## Hordeum vulgare Uncharacterized protein (A0A287MZX6)

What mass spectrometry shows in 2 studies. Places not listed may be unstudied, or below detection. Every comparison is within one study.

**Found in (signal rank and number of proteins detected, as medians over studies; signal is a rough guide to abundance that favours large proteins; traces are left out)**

  shoot: rank 600 of 1800 (1 study)
  root: rank 640 of 1900 (1 study)
  root tip: rank 2500 of 3900 (1 study)